Rattus norvegicus Serhl2 (Serine hydrolase-like 2)

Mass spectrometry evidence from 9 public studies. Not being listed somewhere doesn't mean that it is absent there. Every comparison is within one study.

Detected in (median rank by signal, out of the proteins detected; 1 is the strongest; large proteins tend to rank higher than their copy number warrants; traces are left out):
- kidney tubules | #1400 of 5900 (1 study)
- right ventricle | #1400 of 5300 (1 study)
- glomerulus | #1600 of 6200 (1 study)
- left ventricle | #1700 of 5400 (1 study)
- atrial cardiomyocytes | #1500 of 4400 (1 study)
- heart left ventricle | #1300 of 3000 (2 studies, 1200 to 1500)
- heart | #2500 of 4400 (3 studies, 2400 to 4600)
- left atrium | #3600 of 5600 (1 study)
- right atrium | #3800 of 5700 (1 study)
- INS-1E cells | #6800 of 10000 (1 study)

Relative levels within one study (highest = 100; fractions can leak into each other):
- right ventricle 100, left ventricle 73, left atrium 10, right atrium 10

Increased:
- ischemic preconditioning vs no preconditioning, 4 h after reperfusion from 13.5 min ischemia, in left ventricular myocardium of adult male Sprague-Dawley rats: 1.4-fold (n=8)

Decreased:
- 4 h after 13.5 min ischemia-reperfusion vs early time point, without preconditioning, in left ventricular myocardium of adult male Sprague-Dawley rats: 1.3-fold (n=8)

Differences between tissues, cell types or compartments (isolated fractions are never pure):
- left atrium vs left ventricle, in heart tissue of rats: 7-fold lower (n=3)
- right atrium vs right ventricle, in heart tissue of rats: 10-fold lower (n=3)